# FK – Delta(14)-sterol reductase, Arabidopsis thaliana

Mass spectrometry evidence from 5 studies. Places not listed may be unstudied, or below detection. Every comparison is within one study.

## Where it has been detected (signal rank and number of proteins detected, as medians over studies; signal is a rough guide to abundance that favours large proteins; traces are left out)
root | no. 4000 of 7800 (2 studies, 3900 to 4000)
seed | no. 4000 of 7800 (1 study)

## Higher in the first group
8-day-old dark-grown seedlings of Arabidopsis thaliana | lon1-1 mutant vs wild type Col-0 | 1.6-fold (n=3)

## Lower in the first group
seeds of Arabidopsis thaliana accession Cvi-0 vs seeds of Arabidopsis thaliana accession Col-0 | Cvi-0 vs Col-0, imbibed seeds, polysomal fraction | 2.2-fold (n=3)